Caenorhabditis elegans eif-3.D, Eukaryotic translation initiation factor 3 subunit D

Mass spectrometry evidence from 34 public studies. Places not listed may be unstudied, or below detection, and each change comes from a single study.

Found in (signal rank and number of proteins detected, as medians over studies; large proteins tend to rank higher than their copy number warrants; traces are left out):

* gravid adult; rank 330 of 3400 (1 study)
* gonad; rank 290 of 2500 (1 study)
* whole animal; rank 420 of 4700 (4 studies, 380 to 670)
* larva; rank 410 of 3300 (1 study)
* L4 larva; rank 470 of 3800 (2 studies, 380 to 550)
* whole body; rank 590 of 4900 (10 studies, middle half 530 to 660)
* embryo; rank 370 of 1900 (1 study)
* whole organism; rank 570 of 3800 (7 studies, 430 to 730)
* dauer larva; rank 560 of 3100 (1 study)
* young adult; rank 580 of 3000 (4 studies, 530 to 800)
* intestine; rank 620 of 2100 (1 study)
* adult worm; rank 680 of 2100 (1 study)
* germline; rank 410 of 720 (1 study)
* whole worm; rank 820 of 1400 (1 study)

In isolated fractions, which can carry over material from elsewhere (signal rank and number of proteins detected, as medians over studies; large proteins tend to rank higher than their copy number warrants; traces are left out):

* L4 larva, mitochondria; rank 230 of 5900 (1 study)
* whole animal, insoluble fraction; rank 500 of 3900 (1 study)
* whole-animal lysate, insoluble fraction; rank 460 of 2700 (1 study)
* whole-animal lysate, soluble fraction; rank 670 of 4000 (1 study)
* whole animal, polysomes; rank 660 of 2900 (1 study)

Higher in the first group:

* added Hsp16.2 vs no added chaperone, in insoluble fraction of lysate from non-synchronized hsp-17 deletion Caenorhabditis elegans heated at 37 °C: 2× (n=4)

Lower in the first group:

* day 6 vs day 0, wild type, in insoluble protein aggregates from Caenorhabditis elegans: 1.6× (n=3)

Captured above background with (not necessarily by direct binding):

* Sip1 pull-down vs pre-immune serum control, at 20 °C, in antiserum co-immunoprecipitations from lysate of mixed-stage Caenorhabditis elegans worms: 2.5× (n=3)
* UV-crosslinked vs non-crosslinked oligo(dT) capture, wild type, in oligo(dT) pull-downs from young adult wild-type Caenorhabditis elegans worms: 11× (n=2)
* UV-crosslinked vs non-crosslinked oligo(dT) capture, vhl-1(ok161) mutant, in oligo(dT) pull-downs from young adult vhl-1(ok161) mutant Caenorhabditis elegans worms: 5.5× (n=2)

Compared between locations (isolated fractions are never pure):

* gonad vs intestine, single-worm tissue, in Caenorhabditis elegans: 2.1× higher (n=6)
* gonad vs intestine, in Caenorhabditis elegans: 2.6× higher (n=3)